## Rap guanine nucleotide exchange factor (GEF) 6 (Rapgef6), Mus musculus [B2RUJ6]

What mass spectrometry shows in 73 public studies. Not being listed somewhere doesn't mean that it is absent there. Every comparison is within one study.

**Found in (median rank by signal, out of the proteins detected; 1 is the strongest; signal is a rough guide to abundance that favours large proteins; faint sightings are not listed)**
  Th17 cells; rank 1000 of 6000 (1 study)
  lymph node T cells; rank 1400 of 7000 (1 study)
  CD4+ T cells; rank 1700 of 7100 (5 studies, 1200 to 4000)
  midbrain; rank 1500 of 5100 (1 study)
  Th2 cells; rank 1800 of 7200 (2 studies, 1500 to 2100)
  B cells; rank 2100 of 6800 (2 studies, 1500 to 2700)
  mast cells; rank 2200 of 6600 (1 study)
  naive CD8+ T cells; rank 1900 of 4700 (2 studies, 1700 to 2000)
  activated B cells; rank 2400 of 7800 (2 studies, 2300 to 2600)
  bone marrow inflammatory monocytes; rank 2300 of 6700 (1 study)
  bone marrow neutrophils; rank 1800 of 4200 (1 study)
  T cells; rank 2200 of 5100 (2 studies, 2000 to 2400)
  mini-oocytes; rank 2400 of 6000 (1 study)
  CD8+ T cells; rank 2700 of 6800 (7 studies, 820 to 3800)
  full-grown oocytes; rank 2200 of 4200 (1 study)
  spleen; rank 2800 of 7200 (4 studies, 2300 to 5400)
  spleen B cells; rank 2800 of 5900 (2 studies, 2300 to 3300)
  cerebral cortex; rank 3200 of 6700 (2 studies, 1600 to 4900)
  lung neutrophils; rank 2500 of 3800 (1 study)
  blood progenitor cells; rank 3700 of 8300 (1 study)
  glomeruli; rank 4200 of 9700 (1 study)
  hippocampus; rank 3700 of 7300 (7 studies, 1700 to 5300)
  cytotoxic T cells; rank 3700 of 6300 (4 studies, 3200 to 4200)
  brain; rank 4100 of 7200 (6 studies, 3300 to 5600)
  testis; rank 4600 of 8900 (2 studies, 4500 to 4800)
  kidney glomerulus; rank 4700 of 8800 (1 study)
  MH22a cells; rank 4000 of 6300 (1 study)
  ML-1 cells; rank 4300 of 7000 (1 study)
  IMG microglial cells; rank 4800 of 8100 (1 study)
  podocytes; rank 4500 of 7400 (1 study)
  thalamus; rank 5100 of 8800 (1 study)
  thoracic aorta; rank 5000 of 7900 (1 study)
  cortical neurons; rank 5200 of 8600 (1 study)
  liver; rank 5800 of 11000 (1 study)
  lung; rank 5100 of 8000 (2 studies, 4100 to 6200)
  thymus; rank 5100 of 8000 (1 study)
  hepatoma cells; rank 5600 of 8600 (1 study)
  kidney; rank 6200 of 11000 (1 study)
  fibroblasts; rank 5500 of 7900 (1 study)

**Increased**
  primary B cells from mouse lymph nodes, activated in culture | rapamycin vs no rapamycin, both with anti-IgM + anti-CD40 + IL-4 | 2× (n=3)
  quiescent primary lung fibroblasts from mice, grown to confluence in culture | 450 mOsm/l medium vs 350 mOsm/l control, both at 37 °C | 1.4× (n=2)

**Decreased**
  primary B cells from mouse lymph nodes | activated vs naive | 2.6× (n=3)
  B cells purified from lymph nodes of adult C57BL/6 mice | anti-IgM + anti-CD40 + IL-4 (40 h) vs naive | 2× (n=3)
  B cells purified from lymph nodes of adult C57BL/6 mice | anti-IgM + IL-4 (40 h) vs naive | 2.2× (n=3)
  primary CD4+ T cells from mice transduced with an empty vector | CD3/CD28 activation for 24 h vs non-stimulated, empty vector | 1.8× (n=4)
  primary CD4+ T cells from mice transduced with an empty vector | CD3/CD28 activation for 48 h vs non-stimulated, empty vector | 2.1× (n=4)
  CD8+ T cells from wild-type mice | CD3/CD28 stimulation for 48 h vs not stimulated, Foxk1 knockout | 2.6× (n=4)
  in vitro activated cytotoxic T lymphocytes from mouse, maintained in IL-2 | Usp30 knockout vs wild type, both restimulated with anti-CD3 for 4.5 h plus cycloheximide | 1.7× (n=4)
  mouse embryonic fibroblasts and early iPSC colonies during reprogramming with Yamanaka factors | CYLD-deficient vs wild-type, day 3 of reprogramming | 2.7× (n=3)
  mouse embryonic fibroblasts and early iPSC colonies during reprogramming with Yamanaka factors | CYLD-deficient vs wild-type, day 4 of reprogramming | 1.7× (n=3)
  mouse embryonic fibroblasts and early iPSC colonies during reprogramming with Yamanaka factors | day 3 vs day 0 of reprogramming, CYLD-deficient | 2.9× (n=3)
  mouse embryonic stem cells (E14TG2a) differentiated towards epiblast-like cells | 48 h of epiblast-like cell induction vs untreated | 1.8× (n=4)
  mouse embryonic stem cells (E14TG2a) differentiated towards epiblast-like cells | 72 h of epiblast-like cell induction vs untreated | 2× (n=4)

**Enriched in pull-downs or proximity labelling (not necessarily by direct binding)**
  streptavidin pull-downs from prostate of mice | Avi-PLEKHS1 pull-down vs untagged control pull-down, Pten wild type | 2.5× (n=2)

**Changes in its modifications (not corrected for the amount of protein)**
  S1070 phosphorylation (Q5NCJ0): 3T3-L1 adipocytes differentiated in culture from fibroblasts | insulin stimulation vs no insulin, both untreated | quantified only in control insulin (n=4)
  S1070 phosphorylation (Q5NCJ0): mouse Ba/F3 pro-B cells expressing JAK2 V617F | Ybx1 shRNA knockdown vs non-targeting shRNA | 1.6× lower (n=4)
  S1093 phosphorylation (Q5NCJ0): mouse Ba/F3 pro-B cells expressing JAK2 | JAK2 V617F vs wild-type JAK2, both untreated | 1.8× lower (n=4)
  S1094 phosphorylation (Q5NCJ0): mouse embryonic stem cells (E14TG2a) differentiated towards epiblast-like cells | 30 min of epiblast-like cell induction vs untreated | 3.9× higher (n=4)
  S1099 phosphorylation (B2RUJ6): quiescent primary lung fibroblasts from mice, grown to confluence in culture | 450 mOsm/l medium vs 350 mOsm/l control, both at 37 °C | 1.8× higher (n=2)
  S1157 phosphorylation (Q5NCJ0): mouse Ba/F3 pro-B cells expressing JAK2 | ruxolitinib and EPO vs EPO alone, wild-type JAK2 | quantified only in WT RUX+EPO (n=4)
  S1165 phosphorylation (Q5NCJ1): ULK1/ULK2 double knockout mouse embryonic fibroblasts | HBSS starvation (1 h) vs fed DMEM, in ULK1-re-expressing cells | 1.9× lower (n=5)
  S1206 phosphorylation (Q5NCJ0): mouse Ba/F3 pro-B cells expressing JAK2 | JAK2 V617F vs wild-type JAK2, both untreated | quantified only in V617F untreated (n=4)
  S1249 phosphorylation (Q5NCJ1): mouse 3T3-L1 adipocytes differentiated in culture | insulin (100 nM, 10 min) vs no insulin, in control cells | 2× higher (n=6)